Macaca mulatta CPLX1, Complexin-1

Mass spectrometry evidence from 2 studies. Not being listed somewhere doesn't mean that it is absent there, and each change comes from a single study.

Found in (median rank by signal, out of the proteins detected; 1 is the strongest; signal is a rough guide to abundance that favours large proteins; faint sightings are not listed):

- primary visual cortex  no. 250 of 1200 (1 study)
- entorhinal cortex  no. 360 of 1300 (1 study)
- dorsolateral prefrontal cortex  no. 480 of 1100 (1 study)

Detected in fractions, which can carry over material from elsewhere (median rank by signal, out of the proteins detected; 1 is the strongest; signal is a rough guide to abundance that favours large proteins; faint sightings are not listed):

- prefrontal cortex, heat-stable fraction  no. 22 of 1200 (1 study)